## AFG2A ATPase family gene 2 protein homolog A, Homo sapiens [Q8NB90] (entries 1 to 280 of 561)

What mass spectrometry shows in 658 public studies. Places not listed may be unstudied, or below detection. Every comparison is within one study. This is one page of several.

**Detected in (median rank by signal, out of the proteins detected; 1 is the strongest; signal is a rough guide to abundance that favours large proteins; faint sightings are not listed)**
Flp-In T-REx 293 cells | rank 400 of 8300 (1 study)
MAST109 cells | rank 520 of 8700 (1 study)
KCNR cells | rank 550 of 8700 (1 study)
Mast97 cells | rank 610 of 8700 (1 study)
RC-K8 cells | rank 680 of 7800 (1 study)
JJN-3 cells | rank 730 of 8400 (1 study)
BE(2)-C cells | rank 690 of 7400 (1 study)
LM2 cells | rank 700 of 7400 (1 study)
giant cell tumor of bone cells | rank 690 of 7000 (1 study)
NCI-H660 cells | rank 850 of 9500 (1 study)
D283 Med cells | rank 970 of 9600 (1 study)
NCI-H1568 cells | rank 840 of 7200 (1 study)
urothelial cells | rank 880 of 7500 (1 study)
GSC456 glioblastoma stem cells | rank 860 of 7000 (1 study)
MEL202 R625G-DEG cells | rank 930 of 7900 (1 study)
urothelial cells (Homo sapiens with BK polyomavirus) | rank 950 of 7500 (1 study)
fibroblasts (Homo sapiens with Murine respirovirus) | rank 980 of 7300 (1 study)
osteosarcoma cells | rank 1000 of 7100 (1 study)
fibroblasts (Homo sapiens with human cytomegalovirus) | rank 1000 of 6600 (1 study)
osteoblasts | rank 1100 of 7100 (1 study)
NCI-H929 cells | rank 1200 of 8500 (1 study)
renal proximal tubular epithelial cells | rank 1200 of 7500 (1 study)
renal proximal tubular epithelial cells (Homo sapiens with BK polyomavirus) | rank 1200 of 7500 (1 study)
WM239A cells | rank 1300 of 7200 (1 study)
HFFF-TERT fibroblasts (Homo sapiens with Vaccinia virus) | rank 1300 of 6900 (2 studies, 1100 to 1500)
HFFF-TERT fibroblasts | rank 1300 of 6900 (2 studies, 1100 to 1500)
cultured breast cell line | rank 1300 of 6900 (1 study)
endometrium | rank 1000 of 4000 (1 study)
KBM-7 cells | rank 1400 of 7500 (1 study)
kidney tubular epithelial cells | rank 1500 of 9200 (1 study)
NCI-H2030 cells | rank 1200 of 5600 (2 studies, 700 to 1800)
A-498 cells | rank 1400 of 7400 (1 study)
A549-hACE2 cells (Homo sapiens with Severe acute respiratory syndrome coronavirus 2) | rank 1400 of 6700 (1 study)
SNU-C5 cells (Homo sapiens with Escherichia coli) | rank 1600 of 9100 (1 study)
HMy2.C1R cells | rank 1500 of 7700 (1 study)
ovarian clear cell carcinoma cells | rank 1300 of 6100 (1 study)
SNU-C5 cells | rank 1500 of 8000 (1 study)
transplanted colon organoids | rank 1200 of 4700 (1 study)
A549-hACE2 cells | rank 1400 of 6700 (1 study)
patient-derived glioblastoma cells | rank 1100 of 4100 (1 study)
THP-1 macrophages (Homo sapiens with Vaccinia virus) | rank 1500 of 7200 (1 study)
LS180 cells | rank 1900 of 11000 (1 study)
cervical squamous cell carcinoma cells | rank 1400 of 6300 (1 study)
1321N1 cells | rank 1900 of 11000 (1 study)
proximal tubular epithelial cells | rank 1500 of 6400 (1 study)
cancer cell lines | rank 1600 of 6900 (2 studies, 920 to 2200)
vertebra bone marrow | rank 1400 of 5400 (1 study)
AsPC-1 cells | rank 1600 of 6700 (1 study)
hTERT RPE-1 cells | rank 1600 of 7100 (3 studies, 1500 to 2200)
HFFF2 cells (Homo sapiens with Human betaherpesvirus 5) | rank 1600 of 6800 (1 study)
HaCaT cells (Homo sapiens with Human alphaherpesvirus 1) | rank 1500 of 5800 (1 study)
SH-SY5Y cells | rank 1700 of 7500 (12 studies, middle half 1000 to 2200)
iPSC-derived neuronal cells | rank 1700 of 7600 (1 study)
luminal progenitor cells | rank 1500 of 5800 (1 study)
naive pluripotent stem cells | rank 1300 of 4300 (1 study)
OVCAR-8 cells | rank 1600 of 6300 (2 studies, 800 to 2500)
K562 cells | rank 1600 of 5900 (21 studies, middle half 1200 to 1900)
SK-MEL-2 cells | rank 1700 of 6600 (1 study)
iPSC-derived neural stem cells (Homo sapiens with Dengue virus) | rank 820 of 1500 (1 study)
HaCaT cells | rank 2000 of 8400 (3 studies, 1500 to 3300)
U-87 MG cells | rank 1900 of 7900 (2 studies, 1100 to 2700)
testis | rank 1300 of 3900 (2 studies, 480 to 2200)
A549 cells (Homo sapiens with Simian adenovirus Y25 with Severe acute respiratory syndrome coronavirus 2) | rank 1700 of 6400 (1 study)
1BR3-hTERT cells | rank 1900 of 7400 (1 study)
JHOC-5 cells | rank 1800 of 6900 (2 studies, 690 to 2900)
SCaBER cells | rank 1600 of 5400 (1 study)
H441 cells | rank 2000 of 7700 (2 studies, 1800 to 2100)
MO3.13 cells | rank 1000 of 2000 (1 study)
iPSC-derived neural stem cells | rank 870 of 1500 (1 study)
Jurkat cells | rank 1800 of 6300 (16 studies, middle half 1500 to 2000)
MDA-MB-231-LM2 cells | rank 1700 of 5600 (1 study)
SET-2 cells | rank 1700 of 5900 (1 study)
C-33 A cells | rank 840 of 1400 (1 study)
HAP1 cells | rank 1900 of 7000 (10 studies, middle half 1500 to 2500)
trophectoderm-like cells | rank 2100 of 8600 (1 study)
pelvis bone marrow | rank 1700 of 5500 (1 study)
TIG-3 cells | rank 1900 of 6700 (1 study)
OCI-AML2 cells | rank 1700 of 5200 (2 studies, 1500 to 1900)
EOL-1 cells | rank 1800 of 5900 (1 study)
JeKo-1 cells | rank 1700 of 5500 (1 study)
A375R cells | rank 1700 of 5600 (1 study)
SNU-387 cells | rank 1800 of 6300 (2 studies, 1700 to 2000)
HFFF2 cells | rank 1900 of 6700 (1 study)
anus | rank 1200 of 2600 (1 study)
HCT116 cells | rank 1800 of 6000 (23 studies, middle half 1300 to 2000)
fibroblasts (Homo sapiens with Human betaherpesvirus 5) | rank 2000 of 6900 (1 study)
T2 cells | rank 1600 of 4700 (1 study)
HFFF-TERT fibroblasts (Homo sapiens with Human betaherpesvirus 5) | rank 2000 of 7000 (2 studies, 1400 to 2600)
low-grade serous ovarian cancer cells | rank 1400 of 3400 (1 study)
Panc 10.05 cells | rank 1800 of 5500 (1 study)
Huh7 cells (Homo sapiens with MERS coronavirus) | rank 2000 of 6900 (1 study)
U-937 cells | rank 1900 of 6400 (3 studies, 1600 to 2600)
DAOY cells | rank 2000 of 7000 (1 study)
iPSC-derived neural stem cells (Homo sapiens with Zika virus) | rank 930 of 1500 (1 study)
MOLT-4 cells | rank 1800 of 5600 (2 studies, 1400 to 2200)
MFM223 and MDA-MB-231 cells | rank 2000 of 6900 (1 study)
temporal lobe | rank 1500 of 3800 (1 study)
GP2d cells | rank 1900 of 6200 (1 study)
HFFF-TERT fibroblasts (Homo sapiens with human cytomegalovirus) | rank 1900 of 5800 (1 study)
Hs 578T cells | rank 1900 of 5600 (2 studies, 1500 to 2200)
SEM cells | rank 2300 of 8100 (1 study)
BT-549 cells | rank 1900 of 5900 (4 studies, 1100 to 4000)
SUM159PT cells | rank 1900 of 5600 (5 studies, 1400 to 3700)
bone marrow mesenchymal stem cells | rank 1900 of 5500 (2 studies, 1100 to 2700)
OCI-AML5 cells | rank 2000 of 5900 (1 study)
PSN1 cells | rank 2400 of 8900 (1 study)
U251 cells | rank 2100 of 6600 (2 studies, 1700 to 2600)
Ewing sarcoma cells | rank 2200 of 7300 (1 study)
OCI-Ly1 cells | rank 2300 of 7900 (1 study)
MDA-MB-468 cells | rank 2100 of 6700 (3 studies, 1700 to 2400)
U1 cells (Homo sapiens with Human immunodeficiency virus 1) | rank 2100 of 6400 (1 study)
CD4+ T cells | rank 2300 of 7700 (2 studies, 2000 to 2600)
PL-21 cells | rank 2000 of 5700 (1 study)
glioblastoma cells | rank 2200 of 7200 (3 studies, 1000 to 2600)
fibroblasts | rank 2200 of 7000 (4 studies, 980 to 3300)
foreskin fibroblasts | rank 2300 of 7200 (1 study)
ARPE-19 cells | rank 2200 of 6600 (2 studies, 540 to 3800)
BT40 cells | rank 1800 of 4600 (1 study)
K029A cells | rank 2200 of 6600 (1 study)
A2780 cells | rank 2300 of 7300 (3 studies, 1800 to 3600)
MD55A3 cells | rank 2400 of 7700 (1 study)
NIH:OVCAR-3 cells | rank 1900 of 4900 (1 study)
TEX cells | rank 2200 of 6800 (1 study)
U2OS cells | rank 2200 of 6600 (13 studies, middle half 1700 to 2500)
bone marrow mesenchymal stromal cells | rank 2100 of 5800 (1 study)
head and neck squamous cell carcinoma tumor | rank 2600 of 9200 (1 study)
mesangial cells | rank 2200 of 6800 (1 study)
LPS141 cells | rank 2200 of 6600 (1 study)
neural stem cells | rank 2500 of 8400 (2 studies, 2300 to 2700)
RKO cells | rank 2000 of 5600 (8 studies, middle half 1500 to 2700)
DKFZ-BT40 cells | rank 2100 of 5600 (1 study)
SaOS-2 cells | rank 2000 of 5400 (2 studies, 1700 to 2300)
Ishikawa cells | rank 2000 of 5400 (2 studies, 1800 to 2200)
prostate cancer cells | rank 2700 of 9600 (1 study)
IGROV1 cells | rank 2000 of 5200 (1 study)
SK-N-BE(2) cells | rank 2200 of 6600 (2 studies, 1600 to 2900)
SK-MEL-239 cells | rank 1900 of 4700 (1 study)
dermal microvascular endothelial cells | rank 2300 of 6700 (2 studies, 1500 to 3100)
HEL92.1.7 cells | rank 2100 of 5800 (1 study)
valve interstitial cells | rank 2400 of 7600 (1 study)
A1847 cells | rank 1900 of 4400 (1 study)
KMS-34 cells | rank 1900 of 4700 (1 study)
synovial fibroblasts | rank 2200 of 6000 (1 study)
glioma stem cells | rank 2600 of 8500 (2 studies, 2200 to 2900)
H1299 cells | rank 2400 of 7300 (3 studies, 1300 to 2500)
SeAx cells | rank 1700 of 3500 (1 study)
NB4 cells | rank 2200 of 6000 (1 study)
monocyte-derived macrophages | rank 2300 of 6300 (2 studies, 1400 to 3100)
thyroid | rank 1300 of 2200 (1 study)
HepG2 cells | rank 2500 of 7800 (11 studies, middle half 1000 to 3600)
embryoid bodies | rank 2400 of 7200 (1 study)
SW1990 cells | rank 2400 of 7000 (1 study)
HL-60 cells | rank 2200 of 5700 (3 studies, 2100 to 3100)
HPAC cells | rank 2300 of 6100 (1 study)
SIG-M5 cells | rank 2200 of 5800 (1 study)
iPS cells | rank 2400 of 7100 (2 studies, 2300 to 2600)
UT-7 cells | rank 2200 of 5900 (1 study)
cholangiocytes | rank 2500 of 7500 (1 study)
SD-1 cells | rank 2200 of 5700 (1 study)
SK-MEL-147 cells | rank 2700 of 8000 (1 study)
NCI-H292 cells | rank 2300 of 6000 (1 study)
occipital cortex | rank 1800 of 3800 (1 study)
imBMEP-A cells | rank 1800 of 3500 (1 study)
HEK293T cells | rank 2400 of 6200 (29 studies, middle half 1500 to 2700)
HEK293 cells | rank 2500 of 7000 (31 studies, middle half 1600 to 3300)
MM.1S cells | rank 2300 of 5900 (7 studies, 840 to 3200)
HT-29 cells | rank 2700 of 8300 (4 studies, 2100 to 3200)
Ewing sarcoma xenograft tumors (Homo sapiens with Mus musculus) | rank 2200 of 5600 (1 study)
HCT-15 cells | rank 2300 of 5900 (2 studies, 560 to 4100)
MV4-11 cells | rank 2500 of 6700 (5 studies, 2100 to 3400)
Calu-3 cells (Homo sapiens with Severe acute respiratory syndrome coronavirus 2) | rank 2600 of 7400 (3 studies, 1400 to 3800)
ML-2 cells | rank 2300 of 5800 (1 study)
GAMG cells | rank 2500 of 7000 (2 studies, 1400 to 3700)
cerebellum | rank 1900 of 3900 (1 study)
DU145 cells | rank 2400 of 6200 (2 studies, 1700 to 3100)
NB1 cells | rank 2800 of 8300 (2 studies)
MCF10A cells | rank 2600 of 7300 (4 studies, 1700 to 3100)
KG-1a cells | rank 2400 of 6000 (1 study)
EGI-1 cells | rank 2300 of 5800 (1 study)
A549 cells (Homo sapiens with Influenza A virus) | rank 2600 of 7100 (4 studies, 2400 to 3700)
lymphoma cell lines | rank 2900 of 9100 (1 study)
pancreatic cancer cells | rank 2600 of 7000 (2 studies, 2400 to 2800)
LNCaP cells | rank 2400 of 6300 (5 studies, 730 to 3300)
OPM-2 cells | rank 2800 of 8100 (1 study)
placenta barrier model | rank 2600 of 7000 (1 study)
iPSC-derived retinal pigment epithelium | rank 2700 of 7600 (1 study)
H4 cells | rank 2200 of 5100 (1 study)
A673 cells | rank 2400 of 5900 (2 studies, 2300 to 2400)
MOLM-13 cells | rank 2400 of 5800 (3 studies, 1600 to 2500)
MDA-MB-231 cells | rank 2300 of 5300 (26 studies, middle half 1800 to 2600)
A549 cells | rank 2600 of 6700 (20 studies, middle half 2100 to 3100)
trophoblast stem cells | rank 2300 of 5200 (2 studies, 1700 to 2800)
tonsil | rank 1500 of 2200 (1 study)
hCMEC/D3 cells | rank 2300 of 5500 (2 studies, 1800 to 2900)
Huh7 cells (Homo sapiens with SARS coronavirus) | rank 2500 of 6500 (1 study)
KM12L4a cells | rank 2400 of 5600 (1 study)
colon organoids | rank 2700 of 7500 (1 study)
A375 cells | rank 2500 of 6100 (11 studies, middle half 1800 to 3000)
PC-3 cells | rank 2600 of 6600 (8 studies, middle half 1800 to 3000)
T-ALL cells | rank 1500 of 2100 (1 study)
HEL cells | rank 2400 of 5500 (1 study)
lentoid bodies | rank 3000 of 8700 (1 study)
PLB-985 cells | rank 2500 of 5900 (1 study)
MEG-01 cells | rank 2800 of 7300 (2 studies, 1800 to 3700)
T-REx-293 cells | rank 2700 of 7100 (2 studies, 2300 to 3100)
OECM-1 cells | rank 2600 of 6700 (1 study)
differentiated neural progenitor cells | rank 2500 of 5900 (1 study)
MCF-7 cells | rank 2600 of 6700 (16 studies, middle half 2200 to 3100)
OVSAHO cells | rank 2300 of 5000 (1 study)
induced pluripotent stem cells | rank 2800 of 7800 (13 studies, middle half 2700 to 3200)
MCF7 and T47D cells | rank 2800 of 7400 (1 study)
SW1710 cells | rank 1600 of 2500 (1 study)
H460 cells | rank 2300 of 4800 (2 studies, 2000 to 2500)
KM12SM cells | rank 2700 of 6700 (1 study)
293T cells | rank 2900 of 7600 (1 study)
CHME3 cells | rank 2000 of 3800 (1 study)
parietal cortex | rank 2000 of 3700 (1 study)
iPSC-derived microglia | rank 2700 of 6700 (2 studies, 2300 to 3000)
MM6 cells | rank 2500 of 5900 (1 study)
293T cells (Homo sapiens with Severe acute respiratory syndrome coronavirus 2) | rank 2900 of 7600 (1 study)
cancer-associated fibroblasts | rank 2700 of 6700 (2 studies, 2300 to 3100)
coronary artery smooth muscle cells | rank 2100 of 4000 (1 study)
SKM-1 cells | rank 2600 of 6000 (1 study)
melanoma | rank 2900 of 7400 (2 studies, 1600 to 4100)
3D bone model | rank 1900 of 3300 (1 study)
prostate tumor orthograft (Homo sapiens with Mus musculus) | rank 1800 of 3000 (1 study)
BLM cells | rank 2900 of 7700 (1 study)
SK-OV-3 cells | rank 2300 of 4900 (2 studies, 2000 to 2600)
THP-1 macrophages | rank 2700 of 6300 (2 studies, 1600 to 3800)
HPNE cells | rank 2400 of 4900 (1 study)
THP-1 cells | rank 2600 of 6100 (8 studies, middle half 2500 to 3000)
iPSC-derived neurons | rank 3000 of 8100 (3 studies, 3000 to 4800)
22Rv1 cells | rank 2600 of 6000 (5 studies, 1100 to 2900)
SK-BR-3 cells | rank 2500 of 5700 (2 studies, 2200 to 2800)
Mono-Mac-6 cells | rank 2600 of 6000 (1 study)
BxPC-3 cells | rank 2000 of 3400 (2 studies)
NCI-H23 cells | rank 2500 of 5400 (2 studies, 1600 to 3500)
mesenchymal stem cells | rank 2800 of 6900 (2 studies)
N/TERT keratinocytes | rank 2300 of 4700 (1 study)
synovial membrane | rank 2800 of 7000 (1 study)
kidney tubulointerstitium | rank 2800 of 6800 (1 study)
SCC13 cells | rank 2300 of 4400 (1 study)
OCI-AML3 cells | rank 2500 of 5200 (2 studies, 2000 to 2900)
DLD-1 cells | rank 2800 of 6600 (5 studies, 1200 to 3700)
OV231 cells | rank 2900 of 7200 (1 study)
BJ-5ta cells | rank 2800 of 6400 (1 study)
MNT-1 cells | rank 2600 of 5800 (2 studies, 2500 to 2700)
intestinal epithelial cell monolayers | rank 2600 of 5500 (1 study)
Huh7 cells (Homo sapiens with Severe acute respiratory syndrome coronavirus 2) | rank 3000 of 7600 (1 study)
HT-1080 cells | rank 2400 of 5000 (5 studies, 1400 to 3400)
Caco-2 cells | rank 2900 of 7100 (2 studies, 1700 to 4100)
SKOV3-IP1 cells | rank 2700 of 6300 (1 study)
colon cancer cells | rank 2700 of 6100 (1 study)
LP-1 cells | rank 3100 of 8100 (1 study)
Hep3B2.1-7 cells | rank 2800 of 6600 (1 study)
HLE-B3 cells | rank 2400 of 4600 (1 study)
RS4;11 cells | rank 2600 of 5800 (1 study)
OVCAR-3 cells | rank 3200 of 8700 (2 studies, 2200 to 4300)
stem cell-derived cerebral organoids | rank 2600 of 5600 (1 study)
SNU-423 cells | rank 2800 of 6600 (1 study)
cortical organoids | rank 2500 of 4900 (2 studies, 1700 to 3200)
Patu-T cells | rank 1900 of 2800 (1 study)
LS174T cells | rank 2700 of 6000 (1 study)
keratinocytes | rank 2400 of 4600 (2 studies, 2100 to 2600)
NCI-H838 cells | rank 2000 of 3100 (1 study)
Kasumi-1 cells | rank 2400 of 4500 (2 studies, 2000 to 2700)
pancreas | rank 2800 of 6300 (2 studies, 2200 to 3400)
T cells | rank 2600 of 5300 (2 studies)
iPSC-derived cardiomyocyte differentiation culture | rank 2400 of 4400 (1 study)
ME-1 cells | rank 2700 of 5800 (1 study)
gingival fibroblasts (Homo sapiens with Human alphaherpesvirus 1) | rank 2600 of 5200 (1 study)
Huh7 cells | rank 3100 of 7500 (8 studies, middle half 2600 to 3600)
organotypic epidermis | rank 3000 of 6700 (1 study)
Expi293F cells | rank 2100 of 3400 (1 study)
bone marrow plasma cells | rank 2800 of 5900 (1 study)
EBC-1 cells | rank 3100 of 7100 (1 study)
A549 cells (Homo sapiens with Human adenovirus C serotype 5) | rank 2700 of 5600 (1 study)
gastric cancer cell lines | rank 3200 of 7500 (1 study)
A549-ACE2 cells (Homo sapiens with Severe acute respiratory syndrome coronavirus 2) | rank 2600 of 5000 (2 studies, 2400 to 2700)
A549-ACE2 cells | rank 2500 of 4700 (2 studies, 2400 to 2700)